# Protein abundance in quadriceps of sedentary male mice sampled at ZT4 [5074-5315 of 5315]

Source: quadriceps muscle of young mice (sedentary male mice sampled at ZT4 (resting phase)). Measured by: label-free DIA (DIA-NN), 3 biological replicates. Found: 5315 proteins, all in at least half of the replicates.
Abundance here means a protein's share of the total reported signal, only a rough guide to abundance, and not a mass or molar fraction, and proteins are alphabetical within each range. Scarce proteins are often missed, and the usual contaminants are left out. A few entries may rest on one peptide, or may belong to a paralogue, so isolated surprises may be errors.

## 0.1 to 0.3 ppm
Gene	Description
Agfg2	Arf-GAP domain and FG repeat-containing protein 2
Akap8	A-kinase anchor protein 8
Ankrd40	Ankyrin repeat domain-containing protein 40
Arhgap29	Rho GTPase-activating protein 29
Bicd2	Protein bicaudal D homolog 2
Bysl	Bystin
Cadm4	Cell adhesion molecule 4
Ccdc9b	Coiled-coil domain-containing protein 9B
Cdc73	Parafibromin
Cdk9	Cyclin-dependent kinase 9
Cfdp1	Craniofacial development protein 1
Cgrrf1	Cell growth regulator with RING finger domain protein 1
Chrnb1	Acetylcholine receptor subunit beta
Cog8	Conserved oligomeric Golgi complex subunit 8
Dmxl1	DmX-like protein 1
Dnajb1	DnaJ homolog subfamily B member 1
Ear1	Eosinophil cationic protein 1
Efnb1	Ephrin-B1
Eipr1	EARP and GARP complex-interacting protein 1
Elac1	Zinc phosphodiesterase ELAC protein 1
Fbxo2	F-box only protein 2
Fkbp15	FK506-binding protein 15
gag-pol	Putative gag-pol protein
Galns	N-acetylgalactosamine-6-sulfatase
Gatad2b	Transcriptional repressor p66-beta
Gorasp1	Golgi reassembly-stacking protein 1
Hexd	Hexosaminidase D
Igkv14-111	Immunoglobulin kappa variable 14-111
Il16	Pro-interleukin-16
Kbtbd2	Kelch repeat and BTB domain-containing protein 2
Kcnc4	Voltage-gated potassium channel KCNC4
Kctd1	Potassium channel tetramerisation domain containing 1
Lrrn4cl	LRRN4 C-terminal-like protein
Mad1l1	Mitotic spindle assembly checkpoint protein MAD1
Mib1	E3 ubiquitin-protein ligase MIB1
Mrfap1	MORF4 family-associated protein 1
Mtmr9	Myotubularin-related protein 9
Mvd	Diphosphomevalonate decarboxylase
Nfatc2	Nuclear factor of activated T-cells, cytoplasmic 2
Nmt2	Glycylpeptide N-tetradecanoyltransferase 2
Nol11	Nucleolar protein 11
Npr1	Atrial natriuretic peptide receptor 1
Nsun6	tRNA (cytosine(72)-C(5))-methyltransferase NSUN6
P2ry2	P2Y purinoceptor 2
Paf1	RNA polymerase II-associated factor 1 homolog
Pafah2	Platelet-activating factor acetylhydrolase
Pdcd2l	Programmed cell death protein 2-like
Pds5a	Sister chromatid cohesion protein PDS5 homolog A
Pes1	Pescadillo homolog
Pet100	Protein PET100 homolog, mitochondrial
Pex5	Peroxisomal targeting signal 1 receptor
Pip5k1c	Phosphatidylinositol 4-phosphate 5-kinase type-1 gamma
Pomp	Proteasome maturation protein
Ptgs1	Prostaglandin G/H synthase 1
Qprt	Nicotinate-nucleotide pyrophosphorylase [carboxylating]
Rbm27	RNA-binding protein 27
Rbm42	RNA-binding protein 42
Rgs10	Regulator of G-protein signaling 10
Rmdn2	Regulator of microtubule dynamics protein 2
Rnf113a2	Ring finger protein 113A2
Rps6kc1	Ribosomal protein S6 kinase delta-1
Rxra	Retinoic acid receptor RXR-alpha
Scrn1	Secernin-1
Selenoh	Selenoprotein H
Selenos	Selenoprotein S
Sema4d	Semaphorin-4D
Setd6	N-lysine methyltransferase SETD6
Sf3b5	Splicing factor 3B subunit 5
Sidt2	SID1 transmembrane family member 2
Slc4a4	Electrogenic sodium bicarbonate cotransporter 1
Smad1	Mothers against decapentaplegic homolog 1
Srxn1	Sulfiredoxin-1
Ssr2	Translocon-associated protein subunit beta
St3gal5	Lactosylceramide alpha-2,3-sialyltransferase
Sting1	Stimulator of interferon genes protein
Stx16	Syntaxin-16
Syn2	Synapsin-2
Tafazzin	Tafazzin
Tecpr1	Tectonin beta-propeller repeat-containing protein 1
Thbd	Thrombomodulin
Thg1l	Probable tRNA(His) guanylyltransferase
Tubgcp4	Gamma-tubulin complex component 4
Ubl7	Ubiquitin-like protein 7
Umad1	UMAP1-MVP12 associated (UMA) domain containing 1
Unc45a	Protein unc-45 homolog A
Vamp1	Vesicle-associated membrane protein 1
Wdr12	Ribosome biogenesis protein WDR12
Wipf3	WAS/WASL-interacting protein family member 3
Xpo5	Exportin-5
Znf428	Zinc finger protein 428

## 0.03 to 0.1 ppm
Gene	Description
9330159F19Rik	RIKEN cDNA 9330159F19 gene
Aar2	Protein AAR2 homolog
Apoc4	Apolipoprotein C-IV
Aqp4	Aquaporin-4
Arl5a	ADP-ribosylation factor-like protein 5A
Asb8	Ankyrin repeat and SOCS box protein 8
Atg13	Autophagy-related protein 13
Atraid	All-trans retinoic acid-induced differentiation factor
C1qa	Complement C1q subcomponent subunit A
Ca8	Carbonic anhydrase-related protein
Casc3	Protein CASC3
Casp7	Caspase-7
Casz1	Zinc finger protein castor homolog 1
Ccn1	CCN family member 1
Chrac1	Chromatin accessibility complex protein 1
Cldn1	Claudin-1
Cnot3	CCR4-NOT transcription complex subunit 3
Cog2	Conserved oligomeric Golgi complex subunit 2
Colec12	Collectin-12
Csgalnact2	Chondroitin sulfate N-acetylgalactosaminyltransferase 2
Ctc1	CST complex subunit CTC1
Ctdp1	RNA polymerase II subunit A C-terminal domain phosphatase
Cwc15	Spliceosome-associated protein CWC15 homolog
Ddx20	Probable ATP-dependent RNA helicase DDX20
Ddx27	Probable ATP-dependent RNA helicase DDX27
Ddx47	Probable ATP-dependent RNA helicase DDX47
Dhx32	Putative pre-mRNA-splicing factor ATP-dependent RNA helicase DHX32
Dnajc15	DnaJ homolog subfamily C member 15
Dnajc21	DnaJ homolog subfamily C member 21
Dock6	Dedicator of cytokinesis protein 6
Dvl3	Segment polarity protein dishevelled homolog DVL-3
Ebna1bp2	Probable rRNA-processing protein EBP2
Exosc8	Exosome complex component RRP43
Fam241a	Uncharacterized protein FAM241A
Fbxl15	F-box/LRR-repeat protein 15
Fnbp1	Formin-binding protein 1
Gas1	Growth arrest-specific protein 1
Gfpt2	Glutamine--fructose-6-phosphate aminotransferase [isomerizing] 2
Ggcx	Vitamin K-dependent gamma-carboxylase
Gmpr2	GMP reductase 2
Golga1	Golgin subfamily A member 1
Hykk	Hydroxylysine kinase
IgG1 TS1 VH	Gamma heavy chain variable region
Igh	Igh protein
Ippk	Inositol-pentakisphosphate 2-kinase
Katnb1	Katanin p80 WD40 repeat-containing subunit B1
Lcat	Phosphatidylcholine-sterol acyltransferase
Lvrn	Aminopeptidase
Map3k5	Mitogen-activated protein kinase kinase kinase 5
Mettl15	12S rRNA N(4)-cytidine methyltransferase METTL15
Mfap1a/Mfap1b	Microfibrillar-associated protein 1A
Mrm2	rRNA methyltransferase 2, mitochondrial
Mtif3	Translation initiation factor IF-3, mitochondrial
Nbr1	Next to BRCA1 gene 1 protein
Ndufaf8	NADH dehydrogenase [ubiquinone] 1 alpha subcomplex assembly factor 8
Nfx1	Transcriptional repressor NF-X1
Nle1	Notchless protein homolog 1
Ostm1	Osteopetrosis-associated transmembrane protein 1
Parp9	Protein mono-ADP-ribosyltransferase PARP9
Pcbp4	Poly(rC)-binding protein 4
Plekhh3	Pleckstrin homology domain-containing family H member 3
Ppwd1	Peptidylprolyl isomerase domain and WD repeat-containing protein 1
Prpf38a	Pre-mRNA-splicing factor 38A
Ptrh1	Probable peptidyl-tRNA hydrolase
Pus7	Pseudouridylate synthase 7 homolog
Pxk	PX domain-containing protein kinase-like protein
Q8BGC1	UPF0489 protein C5orf22 homolog
Rap2a	Ras-related protein Rap-2a
Rbm22	Pre-mRNA-splicing factor RBM22
Rhoq	Rho-related GTP-binding protein RhoQ
Ring1	E3 ubiquitin-protein ligase RING1
Sf3b4	Splicing factor 3B subunit 4
Slc25a40	Mitochondrial glutathione transporter SLC25A40
Slc49a4	Solute carrier family 49 member 4
Slc7a2	Cationic amino acid transporter 2
Smarcb1	SWI/SNF-related matrix-associated actin-dependent regulator of chromatin subfamily B member 1
Smpdl3b	Acid sphingomyelinase-like phosphodiesterase 3b
Spon1	Spondin-1
Stab1	Stabilin-1
Stam2	Signal transducing adapter molecule 2
Stmn1	Stathmin
Stxbp4	Syntaxin-binding protein 4
Syvn1	E3 ubiquitin-protein ligase synoviolin
Tap2	Antigen peptide transporter 2
Tdrkh	Tudor and KH domain-containing protein
Tfcp2	Alpha-globin transcription factor CP2
Tmem242	Transmembrane protein 242
Tmem267	Transmembrane protein 267
Tmtc3	Protein O-mannosyl-transferase TMTC3
Trak2	Trafficking protein, kinesin binding 2
Trip6	Thyroid receptor-interacting protein 6
Ttl	Tubulin--tyrosine ligase
Txnl4a	Thioredoxin-like protein 4A
Ubxn2a	UBX domain-containing protein 2A
Vps8	Vacuolar protein sorting-associated protein 8 homolog
Washc1	WASH complex subunit 1
Wdr36	WD repeat domain 36
Wdr54	WD repeat-containing protein 54
Xrcc1	DNA repair protein XRCC1
Xxylt1	Xyloside xylosyltransferase 1
Ypel5	Protein yippee-like 5
Zftraf1	Zinc finger TRAF-type-containing protein 1
Znf326	DBIRD complex subunit ZNF326
Znf512	Zinc finger protein 512

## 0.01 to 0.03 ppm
Symbol	Protein name
2310022A10Rik	Uncharacterized protein C19orf47 homolog
Ankmy2	Ankyrin repeat and MYND domain-containing protein 2
Ap5z1	AP-5 complex subunit zeta-1
Bmp2k	BMP-2-inducible protein kinase
Cbl	E3 ubiquitin-protein ligase CBL
Cd2bp2	CD2 antigen cytoplasmic tail-binding protein 2
Ceacam1	Cell adhesion molecule CEACAM1
Cnot2	CCR4-NOT transcription complex subunit 2
Cpd	Carboxypeptidase D
Dcaf1	DDB1- and CUL4-associated factor 1
Dnajb14	DnaJ homolog subfamily B member 14
Fam50a	Protein FAM50A
Flcn	Folliculin
Gtf2e1	General transcription factor IIE subunit 1
Hfe	Hereditary hemochromatosis protein homolog
Igkv9-124	Immunoglobulin kappa chain variable 9-124
Lyz2	Lysozyme C-2
Lztr1	Leucine-zipper-like transcriptional regulator 1
Mcmbp	Mini-chromosome maintenance complex-binding protein
Mea1	Male-enhanced antigen 1
Nkiras1	NF-kappa-B inhibitor-interacting Ras-like protein 1
Nop9	Nucleolar protein 9
Pigw	Glucosaminyl-phosphatidylinositol-acyltransferase PIGW
Pwp2	Periodic tryptophan protein 2 homolog
Qtrt2	Queuine tRNA-ribosyltransferase accessory subunit 2
Reck	Reversion-inducing cysteine-rich protein with Kazal motifs
Recql	ATP-dependent DNA helicase Q1
Scara5	Scavenger receptor class A member 5
Stk26	Serine/threonine-protein kinase 26
Syne3	Nesprin-3
Tgfbrap1	Transforming growth factor-beta receptor-associated protein 1
Tmem129	E3 ubiquitin-protein ligase TM129
Tspan13	Tetraspanin-13
Tspan31	Tetraspanin-31
Tsr1	Pre-rRNA-processing protein TSR1 homolog
Znf346	Zinc finger protein 346

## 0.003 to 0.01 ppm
Gene	Name
Dennd1a	DENN domain-containing protein 1A
Ercc2	General transcription and DNA repair factor IIH helicase subunit XPD
Gpatch11	G patch domain-containing protein 11
Ighv5-15	Immunoglobulin heavy variable 5-15
Larp7	La-related protein 7
Mnat1	CDK-activating kinase assembly factor MAT1
Ndor1	NADPH-dependent diflavin oxidoreductase 1
Plcd3	1-phosphatidylinositol 4,5-bisphosphate phosphodiesterase delta-3
Sphk1	Sphingosine kinase 1
Spon2	Spondin-like TSP1 domain-containing protein
Tirap	Toll/interleukin-1 receptor domain-containing adapter protein
Tyw1	S-adenosyl-L-methionine-dependent tRNA 4-demethylwyosine synthase TYW1